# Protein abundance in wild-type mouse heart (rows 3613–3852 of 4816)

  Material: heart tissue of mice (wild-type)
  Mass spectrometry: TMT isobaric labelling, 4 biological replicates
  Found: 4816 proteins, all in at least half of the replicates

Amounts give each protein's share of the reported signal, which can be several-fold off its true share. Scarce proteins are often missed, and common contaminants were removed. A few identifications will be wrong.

  Sardh Sarcosine dehydrogenase, mitochondrial — 4.8 ppm
  Nufip2 FMR1-interacting protein NUFIP2 — 4.8 ppm
  Fam114a1 Protein Noxp20 — 4.8 ppm
  Ptgds Prostaglandin-H2 D-isomerase — 4.8 ppm
  A1bg Alpha-1B-glycoprotein — 4.8 ppm
  Nipsnap3b Protein NipSnap homolog 3B — 4.8 ppm
  Riox2 Ribosomal oxygenase 2 — 4.8 ppm
  Kcnj11 ATP-sensitive inward rectifier potassium channel 11 — 4.8 ppm
  Exoc2 Exocyst complex component 2 — 4.8 ppm
  Ifi47 GTP-binding protein — 4.8 ppm
  Rsl1d1 Ribosomal L1 domain-containing protein 1 — 4.8 ppm
  Cd44 CD44 antigen — 4.8 ppm
  Aven Cell death regulator Aven — 4.8 ppm
  Pex11b Peroxisomal membrane protein 11B — 4.8 ppm
  Inpp4b Type II inositol 3,4-bisphosphate 4-phosphatase — 4.8 ppm
  Gclc Glutamate--cysteine ligase catalytic subunit — 4.8 ppm
  Kif3b Kinesin-like protein KIF3B — 4.8 ppm
  Osgep tRNA N6-adenosine threonylcarbamoyltransferase — 4.8 ppm
  Srgap2 SLIT-ROBO Rho GTPase-activating protein 2 — 4.7 ppm
  Wdsub1 WD repeat, SAM and U-box domain-containing protein 1 — 4.7 ppm
  Parp4 Protein mono-ADP-ribosyltransferase PARP4 — 4.7 ppm
  Pklr Pyruvate kinase PKLR — 4.7 ppm
  Rabep2 Rab GTPase-binding effector protein 2 — 4.7 ppm
  Lsp1 Lymphocyte-specific protein 1 — 4.7 ppm
  Abhd18 Protein ABHD18 — 4.7 ppm
  Abcd1 ATP-binding cassette sub-family D member 1 — 4.7 ppm
  Sun1 SUN domain-containing protein 1 — 4.7 ppm
  Tmem106b Transmembrane protein 106B — 4.7 ppm
  Dnaaf10 Dynein axonemal assembly factor 10 — 4.7 ppm
  Smoc2 SPARC-related modular calcium-binding protein 2 — 4.7 ppm
  Ubp1 Upstream-binding protein 1 — 4.7 ppm
  Aspa Aspartoacylase — 4.7 ppm
  Ikbkg NF-kappa-B essential modulator — 4.7 ppm
  Omg Oligodendrocyte-myelin glycoprotein — 4.7 ppm
  Thoc2 THO complex subunit 2 — 4.7 ppm
  Phf5a PHD finger-like domain-containing protein 5A — 4.7 ppm
  Rnmt mRNA cap guanine-N(7) methyltransferase — 4.7 ppm
  Plpp3 Phospholipid phosphatase 3 — 4.7 ppm
  Tcof1 Treacle protein — 4.7 ppm
  Commd4 COMM domain-containing protein 4 — 4.6 ppm
  Sulf2 Extracellular sulfatase Sulf-2 — 4.6 ppm
  Cdkn1b Cyclin-dependent kinase inhibitor 1B — 4.6 ppm
  Gmpr2 GMP reductase 2 — 4.6 ppm
  Mink1 Misshapen-like kinase 1 — 4.6 ppm
  Cmc4 Cx9C motif-containing protein 4 — 4.6 ppm
  Micall1 MICAL-like protein 1 — 4.6 ppm
  Nup133 Nuclear pore complex protein Nup133 — 4.6 ppm
  Ctbp2 C-terminal-binding protein 2 — 4.6 ppm
  Srcin1 SRC kinase signaling inhibitor 1 — 4.6 ppm
  Appl2 DCC-interacting protein 13-beta — 4.6 ppm
  Mtx3 Metaxin — 4.6 ppm
  Naa35 N-alpha-acetyltransferase 35, NatC auxiliary subunit — 4.6 ppm
  Cryl1 Lambda-crystallin homolog — 4.6 ppm
  Thoc7 THO complex subunit 7 homolog — 4.5 ppm
  Dip2b Disco-interacting protein 2 homolog B — 4.5 ppm
  Zzef1 Zinc finger ZZ-type and EF-hand domain-containing protein 1 — 4.5 ppm
  Txnl4a Thioredoxin-like protein 4A — 4.5 ppm
  Os9 Protein OS-9 — 4.5 ppm
  Ergic1 Endoplasmic reticulum-Golgi intermediate compartment protein 1 — 4.5 ppm
  Cybb NADPH oxidase 2 — 4.5 ppm
  Gpam Glycerol-3-phosphate acyltransferase 1, mitochondrial — 4.5 ppm
  Pip4k2c Phosphatidylinositol 5-phosphate 4-kinase type-2 gamma — 4.5 ppm
  Ppfibp1 Liprin-beta-1 — 4.5 ppm
  Ppp3cc Serine/threonine-protein phosphatase 2B catalytic subunit gamma isoform — 4.5 ppm
  Enpp6 Glycerophosphocholine cholinephosphodiesterase ENPP6 — 4.5 ppm
  Mtif3 Translation initiation factor IF-3, mitochondrial — 4.5 ppm
  Tmx4 Thioredoxin-related transmembrane protein 4 — 4.5 ppm
  Antkmt Adenine nucleotide translocase lysine N-methyltransferase — 4.5 ppm
  Cfhr2 Complement factor H-related 2 — 4.5 ppm
  Pfkfb1/Pfkfb4 6-phosphofructo-2-kinase/fructose-2,6-bisphosphatase 1 — 4.5 ppm
  Usp40 Ubiquitin carboxyl-terminal hydrolase 40 — 4.5 ppm
  Tap2 Antigen peptide transporter 2 — 4.4 ppm
  Srpra Signal recognition particle receptor subunit alpha — 4.4 ppm
  Stam2 Signal transducing adapter molecule 2 — 4.4 ppm
  Rap2c Ras-related protein Rap-2c — 4.4 ppm
  Zyx Zyxin — 4.4 ppm
  Oxld1 Oxidoreductase-like domain-containing protein 1 — 4.4 ppm
  Cuta Protein CutA — 4.4 ppm
  Trim2 Tripartite motif-containing protein 2 — 4.4 ppm
  Dcps m7GpppX diphosphatase — 4.4 ppm
  Bcas3 BCAS3 microtubule associated cell migration factor — 4.4 ppm
  Thoc3 THO complex subunit 3 — 4.4 ppm
  Atg4b Cysteine protease ATG4B — 4.4 ppm
  Kptn KICSTOR complex protein kaptin — 4.4 ppm
  Bin2 Bridging integrator 2 — 4.3 ppm
  Ube2d2 Ubiquitin-conjugating enzyme E2 D2 — 4.3 ppm
  Ttll12 Tubulin--tyrosine ligase-like protein 12 — 4.3 ppm
  Phf24 PHD finger protein 24 — 4.3 ppm
  Grb14 Growth factor receptor-bound protein 14 — 4.3 ppm
  Bclaf1 Bcl-2-associated transcription factor 1 — 4.3 ppm
  Slc9a1 Sodium/hydrogen exchanger 1 — 4.3 ppm
  Dym Dymeclin — 4.3 ppm
  Adcy6 Adenylate cyclase type 6 — 4.3 ppm
  Dync1i1 Cytoplasmic dynein 1 intermediate chain 1 — 4.3 ppm
  Eefsec Selenocysteine-specific elongation factor — 4.3 ppm
  Hspa14 Heat shock 70 kDa protein 14 — 4.3 ppm
  Exosc4 Exosome complex component RRP41 — 4.3 ppm
  Trio Triple functional domain protein — 4.3 ppm
  P01843 Ig lambda-1 chain C region — 4.3 ppm
  Acat2 Acetyl-CoA acetyltransferase, cytosolic — 4.3 ppm
  Habp4 Intracellular hyaluronan-binding protein 4 — 4.3 ppm
  Ppp6r2 Serine/threonine-protein phosphatase 6 regulatory subunit 2 — 4.3 ppm
  Hspa13 Heat shock 70 kDa protein 13 — 4.3 ppm
  Rnf7 RING-box protein 2 — 4.3 ppm
  Josd2 Josephin-2 — 4.2 ppm
  Lpcat3 Lysophospholipid acyltransferase 5 — 4.2 ppm
  Tnfaip8 Tumor necrosis factor alpha-induced protein 8 — 4.2 ppm
  Fen1 Flap endonuclease 1 — 4.2 ppm
  Cmtr1 Cap-specific mRNA (nucleoside-2'-O-)-methyltransferase 1 — 4.2 ppm
  Calcoco1 Calcium-binding and coiled-coil domain-containing protein 1 — 4.2 ppm
  Arhgap18 Rho GTPase-activating protein 18 — 4.2 ppm
  Ermn Ermin — 4.2 ppm
  Rab3gap1 Rab3 GTPase-activating protein catalytic subunit — 4.2 ppm
  Coro2b Coronin-2B — 4.2 ppm
  Cxadr Coxsackievirus and adenovirus receptor homolog — 4.2 ppm
  Sh3bgrl2 SH3 domain-binding glutamic acid-rich-like protein 2 — 4.2 ppm
  Ppp2r5c Serine/threonine-protein phosphatase 2A 56 kDa regulatory subunit gamma isoform — 4.2 ppm
  Fsd1 Fibronectin type III and SPRY domain-containing protein 1 — 4.2 ppm
  Mtg1 Mitochondrial ribosome-associated GTPase 1 — 4.2 ppm
  Acap2 Arf-GAP with coiled-coil, ANK repeat and PH domain-containing protein 2 — 4.2 ppm
  Agpat2 1-acyl-sn-glycerol-3-phosphate acyltransferase beta — 4.1 ppm
  Naa38 N-alpha-acetyltransferase 38, NatC auxiliary subunit — 4.1 ppm
  Mrc2 C-type mannose receptor 2 — 4.1 ppm
  Btnl9 Butyrophilin-like protein 9 — 4.1 ppm
  Tfb2m Dimethyladenosine transferase 2, mitochondrial — 4.1 ppm
  Slc44a2 Choline transporter-like protein 2 — 4.1 ppm
  Ipo9 Importin-9 — 4.1 ppm
  Aif1 Allograft inflammatory factor 1 — 4.1 ppm
  Rnf185 E3 ubiquitin-protein ligase RNF185 — 4.1 ppm
  Eef1akmt1 EEF1A lysine methyltransferase 1 — 4.1 ppm
  Eif2s3y Eukaryotic translation initiation factor 2 subunit 3, Y-linked — 4.1 ppm
  Proz Vitamin K-dependent protein Z — 4.1 ppm
  Scn5a Sodium channel protein type 5 subunit alpha — 4.1 ppm
  Trip11 Thyroid hormone receptor interactor 11 — 4.1 ppm
  Tbcel Tubulin-specific chaperone cofactor E-like protein — 4.1 ppm
  Smndc1 Survival of motor neuron-related-splicing factor 30 — 4.1 ppm
  Rprd1a Regulation of nuclear pre-mRNA domain-containing protein 1A — 4.1 ppm
  Trappc2l Trafficking protein particle complex subunit 2-like protein — 4.1 ppm
  Gpx7 Glutathione peroxidase 7 — 4.1 ppm
  Myoc Myocilin — 4.1 ppm
  Filip1 Filamin-A-interacting protein 1 — 4.1 ppm
  Smyd5 Protein-lysine N-trimethyltransferase SMYD5 — 4.1 ppm
  Mrpl34 Large ribosomal subunit protein bL34m — 4.1 ppm
  Ralgapb Ral GTPase-activating protein subunit beta — 4 ppm
  Mboat7 Membrane-bound acylglycerophosphatidylinositol O-acyltransferase MBOAT7 — 4 ppm
  Itgb2 Integrin beta-2 — 4 ppm
  Abhd14b Putative protein-lysine deacylase ABHD14B — 4 ppm
  Ap3m1 AP-3 complex subunit mu-1 — 4 ppm
  Mios GATOR2 complex protein MIOS — 4 ppm
  Snx4 Sorting nexin-4 — 4 ppm
  Bad Bcl2-associated agonist of cell death — 4 ppm
  Alkbh3 Alpha-ketoglutarate-dependent dioxygenase alkB homolog 3 — 4 ppm
  Osgepl1 tRNA N6-adenosine threonylcarbamoyltransferase, mitochondrial — 4 ppm
  Exoc3 Exocyst complex component 3 — 4 ppm
  Tsc22d4 TSC22 domain family protein 4 — 4 ppm
  Hexim1 Protein HEXIM1 — 4 ppm
  Vac14 Protein VAC14 homolog — 4 ppm
  Agt Angiotensinogen — 4 ppm
  Ighv1-47 Immunoglobulin heavy variable 1-47 — 4 ppm
  Gpt2 Alanine aminotransferase 2 — 4 ppm
  Itih5 Inter-alpha-trypsin inhibitor heavy chain H5 — 4 ppm
  Ccny Cyclin-Y — 4 ppm
  Srsf7 Serine/arginine-rich splicing factor 7 — 4 ppm
  Serpina10 Protein Z-dependent protease inhibitor — 4 ppm
  Aprt Adenine phosphoribosyltransferase — 4 ppm
  Dnajc9 DnaJ homolog subfamily C member 9 — 4 ppm
  Pik3c3 Phosphatidylinositol 3-kinase catalytic subunit type 3 — 4 ppm
  Cd14 Monocyte differentiation antigen CD14 — 4 ppm
  Emc3 ER membrane protein complex subunit 3 — 3.9 ppm
  Washc4 WASH complex subunit 4 — 3.9 ppm
  Syk Tyrosine-protein kinase SYK — 3.9 ppm
  Nfyb Nuclear transcription factor Y subunit beta — 3.9 ppm
  Stag1 Cohesin subunit SA-1 — 3.9 ppm
  Vti1b Vesicle transport through interaction with t-SNAREs homolog 1B — 3.9 ppm
  Mif4gd MIF4G domain-containing protein — 3.9 ppm
  Nans N-acetylneuraminate-9-phosphate synthase — 3.9 ppm
  Nedd4l E3 ubiquitin-protein ligase NEDD4-like — 3.9 ppm
  Cpb2 Carboxypeptidase B2 — 3.9 ppm
  Nudt9 ADP-ribose pyrophosphatase, mitochondrial — 3.9 ppm
  Kif13b Kinesin-like protein — 3.9 ppm
  Galt Galactose-1-phosphate uridylyltransferase — 3.9 ppm
  Gtf2f2 General transcription factor IIF subunit 2 — 3.9 ppm
  Th Tyrosine 3-monooxygenase — 3.9 ppm
  Epdr1 Mammalian ependymin-related protein 1 — 3.9 ppm
  Ate1 Arginyl-tRNA--protein transferase 1 — 3.8 ppm
  Thtpa Thiamine-triphosphatase — 3.8 ppm
  Ppcdc Phosphopantothenoylcysteine decarboxylase — 3.8 ppm
  Dhx36 ATP-dependent DNA/RNA helicase DHX36 — 3.8 ppm
  Asl Argininosuccinate lyase — 3.8 ppm
  Znrd2 Protein ZNRD2 — 3.8 ppm
  Gnai3 Guanine nucleotide-binding protein G(i) subunit alpha-3 — 3.8 ppm
  Kcmf1 E3 ubiquitin-protein ligase KCMF1 — 3.8 ppm
  Cstf3 Cleavage stimulation factor subunit 3 — 3.8 ppm
  Matn2 Matrilin-2 — 3.8 ppm
  Strip2 Striatin-interacting proteins 2 — 3.8 ppm
  Rab3ip Rab-3A-interacting protein — 3.8 ppm
  Lrg1 Leucine-rich HEV glycoprotein — 3.8 ppm
  Tra2a Transformer-2 protein homolog alpha — 3.8 ppm
  Nemf Ribosome quality control complex subunit NEMF — 3.8 ppm
  Kng2 Kininogen 2 — 3.8 ppm
  Gpnmb Transmembrane glycoprotein NMB — 3.8 ppm
  Ptpn23 Tyrosine-protein phosphatase non-receptor type 23 — 3.8 ppm
  Nfya Nuclear transcription factor Y subunit alpha — 3.8 ppm
  Ptrhd1 Putative peptidyl-tRNA hydrolase PTRHD1 — 3.8 ppm
  Lrrc1 Leucine-rich repeat-containing protein 1 — 3.8 ppm
  Edc4 Enhancer of mRNA-decapping protein 4 — 3.8 ppm
  Ube2a Ubiquitin-conjugating enzyme E2 A — 3.8 ppm
  Sec23b Protein transport protein Sec23B — 3.8 ppm
  Fbxo7 F-box only protein 7 — 3.8 ppm
  Pum1/Pum2 Pumilio homolog 1 — 3.8 ppm
  Znf207 BUB3-interacting and GLEBS motif-containing protein ZNF207 — 3.8 ppm
  Scamp5 Secretory carrier-associated membrane protein 5 — 3.7 ppm
  Chchd1 Small ribosomal subunit protein mS37 — 3.7 ppm
  Retreg1 Reticulophagy regulator 1 — 3.7 ppm
  Tstd3 Thiosulfate sulfurtransferase/rhodanese-like domain-containing protein 3 — 3.7 ppm
  Gna12 Guanine nucleotide-binding protein subunit alpha-12 — 3.7 ppm
  Sec24d SEC24 homolog D, COPII coat complex component — 3.7 ppm
  Plgrkt Plasminogen receptor (KT) — 3.7 ppm
  Cog3 Conserved oligomeric Golgi complex subunit 3 — 3.7 ppm
  Cdc34 Ubiquitin-conjugating enzyme E2 R1 — 3.7 ppm
  Npc1 NPC intracellular cholesterol transporter 1 — 3.7 ppm
  Rwdd4 RWD domain-containing protein 4 — 3.7 ppm
  Abi2 Abl interactor 2 — 3.7 ppm
  Slc44a1 Choline transporter-like protein 1 — 3.7 ppm
  Srm Spermidine synthase — 3.7 ppm
  Igf2bp3 Insulin-like growth factor 2 mRNA-binding protein 3 — 3.7 ppm
  Noa1 Nitric oxide-associated protein 1 — 3.7 ppm
  Trex1 Three-prime repair exonuclease 1 — 3.7 ppm
  Sympk Symplekin — 3.7 ppm
  Sirt4 NAD-dependent protein lipoamidase sirtuin-4, mitochondrial — 3.6 ppm
  Dynlt3 Dynein light chain Tctex-type 3 — 3.6 ppm
  Stat6 Signal transducer and transcription activator 6 — 3.6 ppm
  Timm22 Mitochondrial import inner membrane translocase subunit Tim22 — 3.6 ppm
  Art4 Ecto-ADP-ribosyltransferase 4 — 3.6 ppm
  Wdr12 Ribosome biogenesis protein WDR12 — 3.6 ppm
  Abra Actin-binding Rho-activating protein — 3.6 ppm
  Scpep1 Retinoid-inducible serine carboxypeptidase — 3.6 ppm
  H1f10 H1 histone family, member X — 3.6 ppm
  Them6 Protein THEM6 — 3.6 ppm
  Rrm2b Ribonucleoside-diphosphate reductase subunit M2 B — 3.6 ppm